## FABP3 (Fatty acid-binding protein, heart) in Ictidomys tridecemlineatus

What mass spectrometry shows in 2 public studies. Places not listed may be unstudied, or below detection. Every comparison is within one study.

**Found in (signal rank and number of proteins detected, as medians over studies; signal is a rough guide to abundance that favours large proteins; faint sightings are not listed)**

skeletal muscle fibers: #620 of 2600 (1 study)

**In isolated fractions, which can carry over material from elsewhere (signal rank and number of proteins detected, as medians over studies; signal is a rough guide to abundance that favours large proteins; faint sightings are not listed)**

heart, organelle-enriched fraction: #19 of 110 (1 study)

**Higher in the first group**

isolated skeletal muscle fibres of thirteen-lined ground squirrels; winter interbout arousal vs summer active: 1.9× (n=5)